**Schizosaccharomyces pombe Uncharacterized beta-glucan synthesis-associated protein C17G6.11c (SPAC17G6.11c) [O13789]**

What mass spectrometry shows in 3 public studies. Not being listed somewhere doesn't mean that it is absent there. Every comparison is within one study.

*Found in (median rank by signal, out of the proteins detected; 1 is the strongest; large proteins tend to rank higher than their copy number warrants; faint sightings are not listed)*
  cultured cells | no. 1600 of 3000 (2 studies, 1300 to 1900)

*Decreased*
  Schizosaccharomyces pombe whole-cell lysates; phosphate-free medium for 8 h vs before starvation: 1.6x
  Schizosaccharomyces pombe whole-cell lysates; phosphate-free medium for 12 h vs before starvation: 1.7x
  Schizosaccharomyces pombe whole-cell lysates; phosphate-free medium for 24 h vs before starvation: 2.5x